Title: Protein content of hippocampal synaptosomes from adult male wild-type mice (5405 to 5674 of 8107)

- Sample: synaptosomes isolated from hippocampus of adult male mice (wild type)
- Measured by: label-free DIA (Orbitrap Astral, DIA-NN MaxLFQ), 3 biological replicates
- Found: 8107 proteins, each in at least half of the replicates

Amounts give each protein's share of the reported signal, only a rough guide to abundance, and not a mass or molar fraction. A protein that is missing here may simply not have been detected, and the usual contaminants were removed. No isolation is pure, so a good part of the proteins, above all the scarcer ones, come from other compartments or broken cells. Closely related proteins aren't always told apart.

symbol,protein_name,amount (ppm),seen_in,annotated_in
Ubl3,Ubiquitin-like protein 3,3.8,3/3,cell membrane
Pcm1,Pericentriolar material 1 protein,3.8,3/3,cytoplasm and cytoskeleton
Retreg1,Reticulophagy regulator 1,3.8,3/3,Golgi and endoplasmic reticulum
Ogfod1,Prolyl 3-hydroxylase OGFOD1,3.8,3/3,cytoplasm and nucleus
Arid1a,AT-rich interactive domain-containing protein 1A,3.8,3/3,nucleus
Smarcc2,SWI/SNF complex subunit SMARCC2,3.8,3/3,nucleus
Dennd11,DENN domain-containing protein 11,3.8,3/3,
Ube2q2,Ubiquitin-conjugating enzyme E2 Q2,3.8,3/3,cytoplasm
Tmem106b,Transmembrane protein 106B,3.8,3/3,late endosome membrane and lysosome
Slco3a1,Solute carrier organic anion transporter family member 3A1,3.7,3/3,basolateral cell membrane and apical cell membrane
Srsf6,Serine/arginine-rich splicing factor 6,3.7,3/3,nucleus
Plin4,Perilipin-4,3.7,3/3,cell membrane and cytoplasm
Fads3,Fatty acid desaturase 3,3.7,3/3,endoplasmic reticulum
Plxna3,Plexin-A3,3.7,3/3,cell membrane
Morn4,MORN repeat-containing protein 4,3.7,3/3,cytoplasm and cell projection
Micu2,"Calcium uptake protein 2, mitochondrial",3.7,3/3,mitochondrion
Prph,Peripherin,3.7,3/3,cytoplasm and cytoskeleton
Cxxc1,CXXC-type zinc finger protein 1,3.7,3/3,nucleus
Rgma,Repulsive guidance molecule A,3.7,3/3,cell membrane
Neu1,Sialidase-1,3.7,3/3,lysosome and cell membrane
Srrt,Serrate RNA effector molecule homolog,3.7,3/3,nucleus and nucleoplasm
Cfap20,Cilia- and flagella-associated protein 20,3.7,3/3,nucleus and cytoplasm
Cox7a1,"Cytochrome c oxidase subunit 7A1, mitochondrial",3.7,3/3,mitochondrion
Mocs2,,3.7,3/3,
Maged1,Melanoma-associated antigen D1,3.7,3/3,nucleus and cytoplasm
Mme,Neprilysin,3.7,3/3,cell membrane
Appbp2,Amyloid protein-binding protein 2,3.7,3/3,nucleus and cytoplasm
Phka2,"Phosphorylase b kinase regulatory subunit alpha, liver isoform",3.7,3/3,cell membrane
Agrn,Agrin,3.7,3/3,synapse and cell membrane
Rbm8a,RNA-binding protein 8A,3.7,3/3,nucleus and cytoplasm
Gm21985,Predicted gene 21985,3.7,3/3,
Anapc5,Anaphase-promoting complex subunit 5,3.7,3/3,nucleus and cytoplasm
Kctd13,BTB/POZ domain-containing adapter for CUL3-mediated RhoA degradation protein 1,3.7,3/3,nucleus
Arl5a,ADP-ribosylation factor-like protein 5A,3.7,3/3,
Tmem237,Transmembrane protein 237,3.7,3/3,membrane and cell projection
Pum2,Pumilio homolog 2,3.7,3/3,cytoplasm and cytoplasmic granule
Crppa,D-ribitol-5-phosphate cytidylyltransferase,3.7,3/3,cytoplasm and cytosol
Irf2bpl,Probable E3 ubiquitin-protein ligase IRF2BPL,3.7,3/3,nucleus
Zbtb8os,Protein archease,3.7,3/3,
Xpo4,Exportin-4,3.7,3/3,cytoplasm and nucleus
Amdhd2,N-acetylglucosamine-6-phosphate deacetylase,3.7,3/3,
Hpx,Hemopexin,3.6,3/3,secreted
Smu1,WD40 repeat-containing protein SMU1,3.6,3/3,cytoplasm and nucleus
Numa1,Nuclear mitotic apparatus protein 1,3.6,3/3,nucleus and nucleoplasm
Stau2,Double-stranded RNA-binding protein Staufen homolog 2,3.6,3/3,cytoplasm and nucleus
Stk4,Serine/threonine-protein kinase 4,3.6,3/3,cytoplasm and nucleus
Glyctk,Glycerate kinase,3.6,3/3,cytoplasm
Xxylt1,Xyloside xylosyltransferase 1,3.6,3/3,endoplasmic reticulum
Mapkapk2,MAP kinase-activated protein kinase 2,3.6,3/3,cytoplasm and nucleus
Antkmt,Adenine nucleotide translocase lysine N-methyltransferase,3.6,3/3,mitochondrion
Vav1,Proto-oncogene vav,3.6,3/3,
Mfap3l,Microfibrillar-associated protein 3-like,3.6,3/3,cell membrane and nucleus
Acvr1,Activin receptor type-1,3.6,3/3,membrane
S100a4,Protein S100-A4,3.6,3/3,secreted and nucleus
Epb41l4b,Band 4.1-like protein 4B,3.6,3/3,cytoplasm and cell junction
Luc7l3,Luc7-like protein 3,3.6,3/3,nucleus
Slc18a2,Synaptic vesicular amine transporter,3.6,3/3,cytoplasmic vesicle and secretory vesicle
Ccdc186,Coiled-coil domain-containing protein 186,3.6,3/3,
Tm7sf3,Transmembrane 7 superfamily member 3,3.6,3/3,cell membrane
Fgd4,"FYVE, RhoGEF and PH domain-containing protein 4",3.6,3/3,cytoplasm and cytoskeleton
Rab11fip3,Rab11 family-interacting protein 3,3.6,2/3,recycling endosome membrane and cytoplasm
Bcas2,Pre-mRNA-splicing factor SPF27,3.6,3/3,nucleus and nucleolus
1500009L16Rik,,3.6,3/3,
Cstf2t,Cleavage stimulation factor subunit 2 tau variant,3.6,3/3,nucleus
Gca,Grancalcin,3.6,3/3,cytoplasm and cytoplasmic granule membrane
Gabrg1,Gamma-aminobutyric acid receptor subunit gamma-1,3.6,3/3,postsynaptic cell membrane and cell membrane
Ncbp1,Nuclear cap-binding protein subunit 1,3.6,3/3,nucleus and cytoplasm
Cacna1h,Voltage-dependent T-type calcium channel subunit alpha-1H,3.6,3/3,cell membrane
Rpgr,X-linked retinitis pigmentosa GTPase regulator,3.6,3/3,Golgi and cytoplasm
Nptx2,Neuronal pentraxin-2,3.5,3/3,secreted
Sowaha,Ankyrin repeat domain-containing protein SOWAHA,3.5,3/3,
Apoa4,Apolipoprotein A-IV,3.5,3/3,secreted
Bicd2,Protein bicaudal D homolog 2,3.5,3/3,Golgi and cytoplasm
Tgm2,Protein-glutamine gamma-glutamyltransferase 2,3.5,3/3,cytoplasm and cytosol
Nhlrc3,NHL repeat-containing protein 3,3.5,3/3,
Zdhhc8,Palmitoyltransferase ZDHHC8,3.5,3/3,Golgi and mitochondrion
Sec24d,,3.5,3/3,
Rhoq,Rho-related GTP-binding protein RhoQ,3.5,3/3,cytoplasm and cell membrane
Dynlt1,Dynein light chain Tctex-type 1,3.5,3/3,Golgi and cytoplasm
Rhbdd2,Rhomboid domain-containing protein 2,3.5,3/3,Golgi
Dpy19l3,Protein C-mannosyl-transferase DPY19L3,3.5,3/3,endoplasmic reticulum
Ngb,Neuroglobin,3.5,3/3,cytoplasm and cytosol
Atrx,Transcriptional regulator ATRX,3.5,3/3,nucleus and chromosome
Kcnq5,Potassium voltage-gated channel subfamily KQT member 5,3.5,3/3,cell membrane
Tmem169,Transmembrane protein 169,3.5,3/3,membrane
Rps6kb1,Ribosomal protein S6 kinase beta-1,3.5,3/3,cytoplasm and synapse
Cntnap5c,Contactin-associated protein like 5-3,3.5,3/3,membrane
Nek7,Serine/threonine-protein kinase Nek7,3.5,3/3,nucleus and cytoplasm
Ghdc,GH3 domain-containing protein,3.5,3/3,endoplasmic reticulum and nucleus
Dcx,Neuronal migration protein doublecortin,3.5,3/3,cytoplasm and cell projection
Dmac2,Distal membrane-arm assembly complex protein 2,3.5,3/3,mitochondrion
Pcnp,PEST proteolytic signal-containing nuclear protein,3.5,3/3,nucleus
Cth,Cystathionine gamma-lyase,3.5,3/3,cytoplasm
Alpl,"Alkaline phosphatase, tissue-nonspecific isozyme",3.5,3/3,cell membrane and extracellular vesicle membrane
Lzic,Protein LZIC,3.5,3/3,
Rela,Transcription factor p65,3.5,3/3,nucleus and cytoplasm
Wnk3,Serine/threonine-protein kinase WNK3,3.4,3/3,cytoplasm
Gpr155,Lysosomal cholesterol signaling protein,3.4,3/3,lysosome
Rtn2,Reticulon-2,3.4,3/3,endoplasmic reticulum and sarcoplasmic reticulum membrane
Gtf2f1,General transcription factor IIF subunit 1,3.4,3/3,nucleus
Ddx23,,3.4,3/3,
Sema4g,Semaphorin-4G,3.4,3/3,cell membrane
Prmt7,Protein arginine N-methyltransferase 7,3.4,3/3,cytoplasm and cytosol
Shmt1,"Serine hydroxymethyltransferase, cytosolic",3.4,3/3,cytoplasm
Elp6,Elongator complex protein 6,3.4,3/3,cytoplasm and nucleus
Xpo6,Exportin-6,3.4,3/3,nucleus and cytoplasm
Oprl1,Nociceptin receptor,3.4,3/3,cell membrane and cytoplasmic vesicle
Fgb,Fibrinogen beta chain,3.4,3/3,secreted
Sf3b1,Splicing factor 3B subunit 1,3.4,3/3,nucleus
Arhgef26,,3.4,3/3,
Anapc7,Anaphase-promoting complex subunit 7,3.4,3/3,cytoplasm and cytoskeleton
Fbxo10,F-box only protein 10,3.4,3/3,cytoplasm
Tspan15,Tetraspanin-15,3.4,3/3,cell membrane and late endosome membrane
Rab40c,Ras-related protein Rab-40C,3.4,3/3,cell membrane and cytoplasm
Mapkapk5,MAP kinase-activated protein kinase 5,3.4,3/3,cytoplasm and nucleus
Arhgef10,Rho guanine nucleotide exchange factor 10,3.4,3/3,
Scg3,Secretogranin-3,3.4,3/3,cytoplasmic vesicle and secretory vesicle
Cdk5r2,Cyclin-dependent kinase 5 activator 2,3.4,3/3,cell membrane
Prkab1,5'-AMP-activated protein kinase subunit beta-1,3.4,3/3,
Srp19,Signal recognition particle 19 kDa protein,3.4,3/3,cytoplasm and nucleus
Glmp,Glycosylated lysosomal membrane protein,3.4,3/3,lysosome
Arhgef28,Rho guanine nucleotide exchange factor 28,3.4,3/3,cytoplasm and cell membrane
Igf1r,Insulin-like growth factor 1 receptor,3.4,3/3,cell membrane
Slc36a1,Proton-coupled amino acid transporter 1,3.4,3/3,cell membrane and apical cell membrane
Macroh2a2,Core histone macro-H2A.2,3.4,3/3,nucleus and chromosome
Fam50a,Protein FAM50A,3.4,3/3,nucleus
Hgh1,Protein HGH1 homolog,3.4,3/3,
Arhgef18,Rho guanine nucleotide exchange factor 18,3.4,3/3,cytoplasm and cytoskeleton
Pym1,Partner of Y14 and mago,3.3,3/3,cytoplasm and nucleus
Dusp23,Dual specificity protein phosphatase 23,3.3,3/3,cytoplasm and cytosol
Steap3,Metalloreductase STEAP3,3.3,3/3,endosome membrane
Ralgps1,Ras-specific guanine nucleotide-releasing factor RalGPS1,3.3,3/3,cytoplasm and cell membrane
Eef1akmt2,EEF1A lysine methyltransferase 2,3.3,3/3,cytoplasm and nucleus
Nucks1,Nuclear ubiquitous casein and cyclin-dependent kinase substrate 1,3.3,3/3,nucleus and chromosome
Tmem120a,Transmembrane protein 120A,3.3,3/3,cell membrane and nucleus
Abcg4,ATP-binding cassette subfamily G member 4,3.3,3/3,cell membrane and cytoplasmic vesicle membrane
Pabpn1,Polyadenylate-binding protein 2,3.3,3/3,cytoplasm and nucleus
Ap4e1,AP-4 complex subunit epsilon-1,3.3,3/3,Golgi
Mboat2,Membrane-bound glycerophospholipid O-acyltransferase 2,3.3,3/3,endoplasmic reticulum
Znf330,Zinc finger protein 330,3.3,3/3,nucleus and nucleolus
Apip,Methylthioribulose-1-phosphate dehydratase,3.3,3/3,cytoplasm
Dr1,Protein Dr1,3.3,3/3,nucleus
Pcdh20,Protocadherin-20,3.3,3/3,cell membrane
Tubgcp4,Gamma-tubulin complex component 4,3.3,3/3,cytoplasm and cytoskeleton
Slc26a6,Solute carrier family 26 member 6,3.3,3/3,cell membrane and apical cell membrane
Mapk8ip1,C-Jun-amino-terminal kinase-interacting protein 1,3.3,3/3,cytoplasm and perinuclear region
Fbxl4,F-box/LRR-repeat protein 4,3.3,3/3,cytoplasm and nucleus
Fgfr1,Fibroblast growth factor receptor 1,3.3,3/3,cell membrane and nucleus
Usp34,Ubiquitin carboxyl-terminal hydrolase 34,3.3,3/3,
Borcs6,BLOC-1-related complex subunit 6,3.3,3/3,lysosome
Lsm1,U6 snRNA-associated Sm-like protein LSm1,3.3,3/3,cytoplasm and p-body
Gdpd5,Glycerophosphodiester phosphodiesterase domain-containing protein 5,3.2,3/3,endomembrane system and cytoplasm
Magoh,Protein mago nashi homolog,3.2,3/3,nucleus and cytoplasm
Mtrex,Exosome RNA helicase MTR4,3.2,3/3,nucleus and nucleoplasm
Glipr2,Golgi-associated plant pathogenesis-related protein 1,3.2,3/3,Golgi
Wdr17,,3.2,3/3,
Nrbf2,Nuclear receptor-binding factor 2,3.2,3/3,nucleus and cytoplasm
Klhl42,Kelch-like protein 42,3.2,2/3,cytoplasm and cytoskeleton
Vamp8,Vesicle-associated membrane protein 8,3.2,3/3,lysosome and late endosome membrane
Maea,E3 ubiquitin-protein transferase MAEA,3.2,3/3,cytoplasm and nucleus
Ca12,Carbonic anhydrase 12,3.2,3/3,membrane and cell membrane
U2surp,U2 snRNP-associated SURP motif-containing protein,3.2,3/3,nucleus
Lyrm7,Complex III assembly factor LYRM7,3.2,3/3,mitochondrion
Serpina1b,Alpha-1-antitrypsin 1-2,3.2,3/3,secreted
Srsf10,Serine/arginine-rich splicing factor 10,3.2,3/3,nucleus
Cald1,,3.2,3/3,
Fga,Fibrinogen alpha chain,3.2,3/3,secreted
Slc25a33,Solute carrier family 25 member 33,3.2,3/3,mitochondrion
Lemd2,LEM domain-containing protein 2,3.2,3/3,nucleus and cytoplasm
Strip2,Striatin-interacting proteins 2,3.2,3/3,cytoplasm
Nub1,NEDD8 ultimate buster 1,3.2,3/3,nucleus
Trex1,Three-prime repair exonuclease 1,3.2,3/3,nucleus and cytoplasm
Pard3,Partitioning defective 3 homolog,3.2,3/3,cytoplasm and endomembrane system
Tatdn1,Deoxyribonuclease TATDN1,3.2,3/3,nucleus
Polr2b,DNA-directed RNA polymerase II subunit RPB2,3.2,3/3,nucleus
Limk2,LIM domain kinase 2,3.2,3/3,cytoplasm and cytoskeleton
Clstn2,Calsyntenin-2,3.2,3/3,postsynaptic cell membrane and endoplasmic reticulum
Chtop,Chromatin target of PRMT1 protein,3.2,3/3,nucleus and nucleolus
Ca1,Carbonic anhydrase 1,3.2,3/3,cytoplasm
Tbl1xr1,F-box-like/WD repeat-containing protein TBL1XR1,3.2,3/3,nucleus
Renbp,N-acylglucosamine 2-epimerase,3.2,3/3,
Ostc,Oligosaccharyltransferase complex subunit OSTC,3.1,3/3,endoplasmic reticulum and membrane
Sipa1l2,Signal-induced proliferation-associated 1-like protein 2,3.1,3/3,
Fchsd2,F-BAR and double SH3 domains protein 2,3.1,3/3,cytoplasm and cell junction
Taok3,Serine/threonine-protein kinase TAO3,3.1,3/3,cytoplasm and cell membrane
Pecr,Peroxisomal trans-2-enoyl-CoA reductase,3.1,3/3,peroxisome
Mapk14,Mitogen-activated protein kinase 14,3.1,3/3,cytoplasm and nucleus
Thbs4,Thrombospondin-4,3.1,3/3,endoplasmic reticulum and sarcoplasmic reticulum
Gng10,Guanine nucleotide-binding protein G(I)/G(S)/G(O) subunit gamma-10,3.1,3/3,cell membrane
Smim8,Small integral membrane protein 8,3.1,3/3,membrane
Smim18,,3.1,2/3,
Lpin2,Phosphatidate phosphatase LPIN2,3.1,3/3,nucleus and cytoplasm
Arb2a,Cotranscriptional regulator ARB2A,3.1,3/3,nucleus and cytoplasm
Cog3,Conserved oligomeric Golgi complex subunit 3,3.1,3/3,Golgi
Rbm26,RNA-binding protein 26,3.1,3/3,
Usp22,Ubiquitin carboxyl-terminal hydrolase 22,3.1,3/3,nucleus and cytoplasm
Stk3,Serine/threonine-protein kinase 3,3.1,3/3,cytoplasm and nucleus
Slc25a31,ADP/ATP translocase 4,3.1,2/3,mitochondrion and membrane
Cyb5r4,Cytochrome b5 reductase 4,3.1,3/3,endoplasmic reticulum
Ncoa2,Nuclear receptor coactivator 2,3.1,3/3,nucleus
Pold1,DNA polymerase delta catalytic subunit,3.1,3/3,nucleus
Xk,Endoplasmic reticulum membrane adapter protein XK,3.1,3/3,endoplasmic reticulum
Rnft2,RING finger and transmembrane domain-containing protein 2,3.1,3/3,membrane
Sdhaf2,"Succinate dehydrogenase assembly factor 2, mitochondrial",3.1,3/3,mitochondrion
Rab28,Ras-related protein Rab-28,3.1,3/3,cell membrane and cytoplasm
Srrm1,Serine/arginine repetitive matrix protein 1,3.1,3/3,nucleus
Chgb,Secretogranin-1,3.1,3/3,secreted
Chadl,Chondroadherin-like protein,3.1,3/3,secreted and extracellular space
Tfcp2,Alpha-globin transcription factor CP2,3.1,3/3,nucleus
Sntb1,Beta-1-syntrophin,3.1,3/3,cell membrane and sarcolemma
Adipor1,Adiponectin receptor protein 1,3.1,3/3,cell membrane
Yipf3,Protein YIPF3,3.1,3/3,cell membrane and Golgi
Ap4m1,AP-4 complex subunit mu-1,3.1,3/3,Golgi and early endosome
Neto2,Neuropilin and tolloid-like protein 2,3.1,3/3,cell membrane
Apc2,Adenomatous polyposis coli protein 2,3,3/3,cytoplasm and cytoskeleton
Selenoh,Selenoprotein H,3,3/3,
Tspan4,Tetraspanin-4,3,3/3,membrane
Dkk3,Dickkopf-related protein 3,3,3/3,secreted
Entpd4,Ectonucleoside triphosphate diphosphohydrolase 4,3,3/3,cytoplasmic vesicle and autophagosome membrane
Ankrd40,Ankyrin repeat domain-containing protein 40,3,3/3,
Hmgcll1,"3-hydroxy-3-methylglutaryl-CoA lyase, cytoplasmic",3,3/3,cytoplasm and cytosol
Pik3c2a,Phosphatidylinositol 4-phosphate 3-kinase C2 domain-containing subunit alpha,3,3/3,cell membrane and cytoplasmic vesicle
Lsm6,U6 snRNA-associated Sm-like protein LSm6,3,3/3,cytoplasm and nucleus
Ikbkg,NF-kappa-B essential modulator,3,3/3,cytoplasm and nucleus
Ptprc,Receptor-type tyrosine-protein phosphatase C,3,3/3,cell membrane and membrane raft
S1pr5,Sphingosine 1-phosphate receptor 5,3,3/3,cell membrane
Snx9,Sorting nexin-9,3,3/3,cytoplasmic vesicle membrane and cell membrane
Dync2h1,Cytoplasmic dynein 2 heavy chain 1,3,3/3,cytoplasm and cytoskeleton
Rgs8,Regulator of G-protein signaling 8,3,3/3,cell membrane and membrane
Fam185a,Protein FAM185A,3,3/3,
Pdpn,Podoplanin,3,3/3,membrane and cell projection
Sod3,Extracellular superoxide dismutase [Cu-Zn],3,3/3,secreted and extracellular space
Naa30,N-alpha-acetyltransferase 30,3,3/3,cytoplasm and nucleus
Timp2,Metalloproteinase inhibitor 2,3,3/3,secreted
Sema6d,Semaphorin-6D,3,3/3,cell membrane
Sdc2,Syndecan-2,3,3/3,membrane
Slc4a1,Band 3 anion transport protein,3,3/3,cell membrane and basolateral cell membrane
Cobl,Protein cordon-bleu,3,3/3,cell membrane and cytoplasm
Ppp1r1a,Protein phosphatase 1 regulatory subunit 1A,3,3/3,
N6amt1,,3,3/3,
Bola3,BolA-like protein 3,3,3/3,mitochondrion
Stradb,STE20-related kinase adapter protein beta,3,3/3,nucleus and cytoplasm
Mapda,N6-Methyl-AMP deaminase,3,3/3,
Garem2,GRB2-associated and regulator of MAPK protein 2,3,2/3,
Pde1c,"Dual specificity calcium/calmodulin-dependent 3',5'-cyclic nucleotide phosphodiesterase 1C",3,3/3,lysosome
Fem1aa,Protein fem-1 homolog A-A,3,3/3,mitochondrion and cytoplasm
Nyap2,Neuronal tyrosine-phosphorylated phosphoinositide-3-kinase adapter 2,3,3/3,
Kctd17,,3,3/3,
Lztr1,Leucine-zipper-like transcriptional regulator 1,3,3/3,endomembrane system and recycling endosome
Nudt16l1,Tudor-interacting repair regulator protein,2.9,3/3,nucleus
Slc49a4,Solute carrier family 49 member 4,2.9,3/3,lysosome
Ppp1r14b,Protein phosphatase 1 regulatory subunit 14B,2.9,3/3,cytoplasm
Syk,Tyrosine-protein kinase SYK,2.9,3/3,cell membrane and cytoplasm
Rpp30,Ribonuclease P protein subunit p30,2.9,3/3,nucleus and nucleolus
Cln8,Protein CLN8,2.9,3/3,endoplasmic reticulum
Mkln1,Muskelin,2.9,3/3,cytoplasm and cytosol
Ano3,Anoctamin-3,2.9,3/3,cell membrane
Rusc2,AP-4 complex accessory subunit RUSC2,2.9,3/3,cytoplasm and cytosol
Csf1r,Macrophage colony-stimulating factor 1 receptor,2.9,3/3,cell membrane
Smyd3,Histone-lysine N-methyltransferase SMYD3,2.9,3/3,cytoplasm and nucleus
Tspan14,Tetraspanin-14,2.9,3/3,cell membrane
Slc6a15,Sodium-dependent neutral amino acid transporter B(0)AT2,2.9,3/3,membrane
Slc7a3,Cationic amino acid transporter 3,2.9,3/3,cell membrane
Smap,Small acidic protein,2.9,3/3,
Ddx21,Nucleolar RNA helicase 2,2.9,3/3,nucleus and nucleolus
Thumpd3,tRNA (guanine(6)-N(2))-methyltransferase THUMP3,2.9,3/3,cytoplasm
Ten1,CST complex subunit TEN1,2.9,3/3,nucleus and chromosome
Gpsm2,G-protein-signaling modulator 2,2.9,2/3,cytoplasm and cell cortex
Anapc2,Anaphase-promoting complex subunit 2,2.9,3/3,
Bltp2,Bridge-like lipid transfer protein family member 2,2.9,3/3,cell membrane and endoplasmic reticulum